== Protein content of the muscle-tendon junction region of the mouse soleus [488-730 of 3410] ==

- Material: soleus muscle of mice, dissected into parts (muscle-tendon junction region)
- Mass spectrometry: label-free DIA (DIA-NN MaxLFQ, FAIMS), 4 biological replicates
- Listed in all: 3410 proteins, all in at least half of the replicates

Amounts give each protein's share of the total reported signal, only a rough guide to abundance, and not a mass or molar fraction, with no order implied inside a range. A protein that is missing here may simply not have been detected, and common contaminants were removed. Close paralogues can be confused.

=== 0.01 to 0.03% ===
symbol	protein id	protein
Acad8	Q9D7B6	Isobutyryl-CoA dehydrogenase, mitochondrial
Acot13	Q9CQR4	Acyl-coenzyme A thioesterase 13
Acot9	Q9R0X4	Acyl-coenzyme A thioesterase 9, mitochondrial
Acp1	Q9D358	Low molecular weight phosphotyrosine protein phosphatase
Adh1	P00329	Alcohol dehydrogenase 1
Ahcy	P50247	Adenosylhomocysteinase
Ak3	Q9WTP7	GTP:AMP phosphotransferase AK3, mitochondrial
Akr1b8	P45377	Aldose reductase-related protein 2
Aldh1a1	P24549	Aldehyde dehydrogenase 1A1
Anp32a	O35381	Acidic leucine-rich nuclear phosphoprotein 32 family member A
Anxa3	O35639	Annexin A3
Anxa4	P97429	Annexin A4
Apobec2	Q9WV35	C->U-editing enzyme APOBEC-2
Arhgdia	Q99PT1	Rho GDP-dissociation inhibitor 1
Arl8b	Q9CQW2	ADP-ribosylation factor-like protein 8B
Arpc3	Q9JM76	Actin-related protein 2/3 complex subunit 3
Arpc4	P59999	Actin-related protein 2/3 complex subunit 4
Asrgl1	Q8C0M9	Isoaspartyl peptidase/L-asparaginase
Atic	Q9CWJ9	Bifunctional purine biosynthesis protein ATIC
Atp4a	Q64436	Potassium-transporting ATPase alpha chain 1
Atp5mk	Q78IK2	ATP synthase F(0) complex subunit k, mitochondrial
Auh	Q9JLZ3	Methylglutaconyl-CoA hydratase, mitochondrial
B2m	P01887	Beta-2-microglobulin
Banf1	O54962	Barrier-to-autointegration factor
Bcat2	O35855	Branched-chain-amino-acid aminotransferase, mitochondrial
Bola2	Q8BGS2	BolA-like protein 2
Btf3	Q64152	Transcription factor BTF3
Ca2	P00920	Carbonic anhydrase 2
Cab39	Q06138	Calcium-binding protein 39
Cacna1s	Q02789	Voltage-dependent L-type calcium channel subunit alpha-1S
Cacna2d1	O08532	Voltage-dependent calcium channel subunit alpha-2/delta-1
Cacnb1	Q8R3Z5	Voltage-dependent L-type calcium channel subunit beta-1
Calm1/Calm2/Calm3	P0DP26	Calmodulin-1
Cand1	Q6ZQ38	Cullin-associated NEDD8-dissociated protein 1
Capg	P24452	Macrophage-capping protein
Capn1	O35350	Calpain-1 catalytic subunit
Capn3	Q64691	Calpain-3
Cavin3	Q91VJ2	Caveolae-associated protein 3
Cct2	P80314	T-complex protein 1 subunit beta
Cct5	P80316	T-complex protein 1 subunit epsilon
Cct6a	P80317	T-complex protein 1 subunit zeta
Cdc37	Q61081	Hsp90 co-chaperone Cdc37
Ces1d	Q8VCT4	Carboxylesterase 1D
Cfl1	P18760	Cofilin-1
Chchd3	Q9CRB9	MICOS complex subunit Mic19
Chd2	E9PZM4	Chromodomain-helicase-DNA-binding protein 2
Cltc	Q68FD5	Clathrin heavy chain 1
Cmc2	Q8K199	COX assembly mitochondrial protein 2 homolog
Cmya5	Q70KF4	Cardiomyopathy-associated protein 5
Comp	Q9R0G6	Cartilage oligomeric matrix protein
Copa	Q8CIE6	Coatomer subunit alpha
Coq6	Q8R1S0	Ubiquinone biosynthesis monooxygenase COQ6, mitochondrial
Cox6b1	P56391	Cytochrome c oxidase subunit 6B1
Cpt2	P52825	Carnitine O-palmitoyltransferase 2, mitochondrial
Crat	P47934	Carnitine O-acetyltransferase
Crip1	P63254	Cysteine-rich protein 1
Crip2	Q9DCT8	Cysteine-rich protein 2
Cryz	P47199	Quinone oxidoreductase
Cttn	Q60598	Src substrate cortactin
Cul5	Q9D5V5	Cullin-5
Cyb5r3	Q9DCN2	NADH-cytochrome b5 reductase 3
Dag1	Q62165	Dystroglycan 1
Dctn2	Q99KJ8	Dynactin subunit 2
Ddb1	Q3U1J4	DNA damage-binding protein 1
Dnajb4	Q9D832	DnaJ homolog subfamily B member 4
Dnm1l	Q8K1M6	Dynamin-1-like protein
Dnttip2	Q8R2M2	Deoxynucleotidyltransferase terminal-interacting protein 2
Dpysl2	O08553	Dihydropyrimidinase-related protein 2
Dynlrb1	P62627	Dynein light chain roadblock-type 1
Eef1d	P57776	Elongation factor 1-delta
Eif3a	P23116	Eukaryotic translation initiation factor 3 subunit A
Eif3g	Q9Z1D1	Eukaryotic translation initiation factor 3 subunit G
Eif3j1/Eif3j2	Q3UGC7	Eukaryotic translation initiation factor 3 subunit J-A
Eif4b	Q8BGD9	Eukaryotic translation initiation factor 4B
Ensa	P60840	Alpha-endosulfine
Epb41l2	O70318	Band 4.1-like protein 2
Fam136a	Q9CR98	Protein FAM136A
Fam210a	Q8BGY7	Protein FAM210A
Fau	P62862	Ubiquitin-like FUBI-ribosomal protein eS30 fusion protein
Fbl	P35550	rRNA 2'-O-methyltransferase fibrillarin
Fbn1	Q61554	Fibrillin-1
Fhl3	Q9R059	Four and a half LIM domains protein 3
Fxr1	Q61584	RNA-binding protein FXR1
Gart	Q64737	Trifunctional purine biosynthetic protein adenosine-3
Gdi2	Q61598	Rab GDP dissociation inhibitor beta
Gfm1	Q8K0D5	Elongation factor G, mitochondrial
Ghitm	Q91VC9	Growth hormone-inducible transmembrane protein
Glod4	Q9CPV4	Glyoxalase domain-containing protein 4
Gmfb	Q9CQI3	Glia maturation factor beta
Grhpr	Q91Z53	Glyoxylate reductase/hydroxypyruvate reductase
Gsk3b	Q9WV60	Glycogen synthase kinase-3 beta
Gsr	P47791	Glutathione reductase, mitochondrial
Gsta4	P24472	Glutathione S-transferase A4
Gstz1	Q9WVL0	Maleylacetoacetate isomerase
H2az1/H2az2	P0C0S6	Histone H2A.Z
H2bu2	Q9D2U9	H2B.U histone 2
Hacd1	Q9QY80	Very-long-chain (3R)-3-hydroxyacyl-CoA dehydratase 1
Hagh	Q99KB8	Hydroxyacylglutathione hydrolase, mitochondrial
Hdgf	P51859	Hepatoma-derived growth factor
Hdlbp	Q8VDJ3	Vigilin
Hmox2	O70252	Heme oxygenase 2
Hnrnpc	Q9Z204	Heterogeneous nuclear ribonucleoproteins C1/C2
Hnrnpl	Q8R081	Heterogeneous nuclear ribonucleoprotein L
Hnrnpul2	Q00PI9	Heterogeneous nuclear ribonucleoprotein U-like protein 2
Hp1bp3	Q3TEA8	Heterochromatin protein 1-binding protein 3
Hsp90aa1	P07901	Heat shock protein HSP 90-alpha
Hsp90b1	P08113	Endoplasmin
Hspa2	P17156	Heat shock-related 70 kDa protein 2
Hspa4	Q61316	Heat shock 70 kDa protein 4
Hspb2	Q99PR8	Heat shock protein beta-2
Hspb3	Q9QZ57	Heat shock protein beta-3
Hspb7	P35385	Heat shock protein beta-7
Ide	Q9JHR7	Insulin-degrading enzyme
Igkc	P01837	Immunoglobulin kappa constant
Itgb1	P09055	Integrin beta-1
Jph2	Q9ET78	Junctophilin-2
Klhl40	Q9D783	Kelch-like protein 40
Kpnb1	P70168	Importin subunit beta-1
Lamb2	Q61292	Laminin subunit beta-2
Lap3	Q9CPY7	Cytosol aminopeptidase
Lasp1	Q61792	LIM and SH3 domain protein 1
Limch1	Q3UH68	LIM and calponin homology domains-containing protein 1
Lmnb2	P21619	Lamin-B2
Lnpk	Q7TQ95	Endoplasmic reticulum junction formation protein lunapark
Map2k6	P70236	Dual specificity mitogen-activated protein kinase kinase 6
Mapt	P10637	Microtubule-associated protein tau
Marcks	P26645	Myristoylated alanine-rich C-kinase substrate
Mavs	Q8VCF0	Mitochondrial antiviral-signaling protein
Mcee	Q9D1I5	Methylmalonyl-CoA epimerase, mitochondrial
Mcpt4	P21812	Mast cell protease 4
Mcu	Q3UMR5	Calcium uniporter protein, mitochondrial
Mecp2	Q9Z2D6	Methyl-CpG-binding protein 2
Mthfd1	Q922D8	C-1-tetrahydrofolate synthase, cytoplasmic
Mtpn	P62774	Myotrophin
Mtres1	Q9CQF4	Mitochondrial transcription rescue factor 1
Myh11	O08638	Myosin-11
Myl6	Q60605	Myosin light polypeptide 6
Mylk2	Q8VCR8	Myosin light chain kinase 2, skeletal/cardiac muscle
Myo18a	Q9JMH9	Unconventional myosin-XVIIIa
Mypn	Q5DTJ9	Myopalladin
Ndufs8	Q8K3J1	NADH dehydrogenase [ubiquinone] iron-sulfur protein 8, mitochondrial
Ndufv1	Q91YT0	NADH dehydrogenase [ubiquinone] flavoprotein 1, mitochondrial
Nexn	Q7TPW1	Nexilin
Nid1	P10493	Nidogen-1
Nme1	P15532	Nucleoside diphosphate kinase A
Opa1	P58281	Dynamin-like GTPase OPA1, mitochondrial
Oplah	Q8K010	5-oxoprolinase
Pacsin3	Q99JB8	Protein kinase C and casein kinase II substrate protein 3
Pam16	Q9CQV1	Mitochondrial import inner membrane translocase subunit TIM16
Pdap1	Q3UHX2	28 kDa heat- and acid-stable phosphoprotein
Pdcd6ip	Q9WU78	Programmed cell death 6-interacting protein
Pdlim3	O70209	PDZ and LIM domain protein 3
Pgam1	Q9DBJ1	Phosphoglycerate mutase 1
Ppa1	Q9D819	Inorganic pyrophosphatase
Ppm1b	P36993	Protein phosphatase 1B
Ppp1r3a	Q99MR9	Protein phosphatase 1 regulatory subunit 3A
Ppp1r7	Q3UM45	Protein phosphatase 1 regulatory subunit 7
Prdx4	O08807	Peroxiredoxin-4
Prkar2a	P12367	cAMP-dependent protein kinase type II-alpha regulatory subunit
Prxl2a	Q9CYH2	Peroxiredoxin-like 2A
Psmb1	O09061	Proteasome subunit beta type-1
Psmc1	P62192	26S proteasome regulatory subunit 4
Psmc3	O88685	26S proteasome regulatory subunit 6A
Psmc5	P62196	26S proteasome regulatory subunit 8
Psmd11	Q8BG32	26S proteasome non-ATPase regulatory subunit 11
Psmd14	O35593	26S proteasome non-ATPase regulatory subunit 14
Psmd4	O35226	26S proteasome non-ATPase regulatory subunit 4
Psmd6	Q99JI4	26S proteasome non-ATPase regulatory subunit 6
Psme1	P97371	Proteasome activator complex subunit 1
Ptges3	Q9R0Q7	Prostaglandin E synthase 3
Pzp	Q61838	Pregnancy zone protein
Q8WUR0	Q8WUR0	Protein C19orf12 homolog
Rab1a	P62821	Ras-related protein Rab-1A
Rab5a	Q9CQD1	Ras-related protein Rab-5A
Rab7a	P51150	Ras-related protein Rab-7a
Rac1	P63001	Ras-related C3 botulinum toxin substrate 1
Rack1	P68040	Small ribosomal subunit protein RACK1
Rad23b	P54728	UV excision repair protein RAD23 homolog B
Rdx	P26043	Radixin
Reep5	Q60870	Receptor expression-enhancing protein 5
Rmdn1	Q9DCV4	Regulator of microtubule dynamics protein 1
Rpl10	Q6ZWV3	Large ribosomal subunit protein uL16
Rpl11	Q9CXW4	Large ribosomal subunit protein uL5
Rpl12	P35979	Large ribosomal subunit protein uL11
Rpl19	P84099	Large ribosomal subunit protein eL19
Rpl24	Q8BP67	Large ribosomal subunit protein eL24
Rpl3	P27659	Large ribosomal subunit protein uL3
Rpl35a	O55142	Large ribosomal subunit protein eL33
Rpl36	P47964	Large ribosomal subunit protein eL36
Rpl37a	P61514	Large ribosomal subunit protein eL43
Rpl7	P14148	Large ribosomal subunit protein uL30
Rplp0	P14869	Large ribosomal subunit protein uL10
Rpn1	Q91YQ5	Dolichyl-diphosphooligosaccharide--protein glycosyltransferase subunit 1
Rps10	P63325	Small ribosomal subunit protein eS10
Rps12	P63323	Small ribosomal subunit protein eS12
Rps13	P62301	Small ribosomal subunit protein uS15
Rps19	Q9CZX8	Small ribosomal subunit protein eS19
Rps2	P25444	Small ribosomal subunit protein uS5
Rps9	Q6ZWN5	Small ribosomal subunit protein uS4
Rpsa	P14206	Small ribosomal subunit protein uS2
Rsu1	Q01730	Ras suppressor protein 1
Rtcb	Q99LF4	RNA-splicing ligase RtcB homolog
Rtn4	Q99P72	Reticulon-4
Sars1	P26638	Serine--tRNA ligase, cytoplasmic
Septin11	Q8C1B7	Septin-11
Serbp1	Q9CY58	SERPINE1 mRNA-binding protein 1
Serpina1b	P22599	Alpha-1-antitrypsin 1-2
Serpinh1	P19324	Serpin H1
Sgcd	P82347	Delta-sarcoglycan
Snx3	O70492	Sorting nexin-3
Sod3	O09164	Extracellular superoxide dismutase [Cu-Zn]
Stac3	Q8BZ71	SH3 and cysteine-rich domain-containing protein 3
Stim1	P70302	Stromal interaction molecule 1
Suclg2	Q9Z2I8	Succinate--CoA ligase [GDP-forming] subunit beta, mitochondrial
Syncrip	Q7TMK9	Heterogeneous nuclear ribonucleoprotein Q
Synpo2l	Q8BWB1	Synaptopodin 2-like protein
Tagln	P37804	Transgelin
Tcap	O70548	Telethonin
Tgfbi	P82198	Transforming growth factor-beta-induced protein ig-h3
Tgm2	P21981	Protein-glutamine gamma-glutamyltransferase 2
Timm9	Q9WV98	Mitochondrial import inner membrane translocase subunit Tim9
Tkt	P40142	Transketolase
Tln1	P26039	Talin-1
Tln2	Q71LX4	Talin-2
Tmed10	Q9D1D4	Transmembrane emp24 domain-containing protein 10
Tuba1b/Tuba1a/Tuba1c	P05213	Tubulin alpha-1B chain
Twf2	Q9Z0P5	Twinfilin-2
Txlnb	Q8VBT1	Beta-taxilin
Txn2	P97493	Thioredoxin, mitochondrial
Txnl1	Q8CDN6	Thioredoxin-like protein 1
Ube2l3	P68037	Ubiquitin-conjugating enzyme E2 L3
Ubxn2b	Q0KL01	UBX domain-containing protein 2B
Ufm1	P61961	Ubiquitin-fold modifier 1
Uqcrfs1	Q9CR68	Cytochrome b-c1 complex subunit Rieske, mitochondrial
Usp14	Q9JMA1	Ubiquitin carboxyl-terminal hydrolase 14
Usp5	P56399	Ubiquitin carboxyl-terminal hydrolase 5
Vat1	Q62465	Synaptic vesicle membrane protein VAT-1 homolog
Wars1	P32921	Tryptophan--tRNA ligase, cytoplasmic
Xirp2	Q4U4S6	Xin actin-binding repeat-containing protein 2
Ybx1	P62960	Y-box-binding protein 1
Ywhae	P62259	14-3-3 protein epsilon
Ywhah	P68510	14-3-3 protein eta
Zfyve19	Q9DAZ9	Abscission/NoCut checkpoint regulator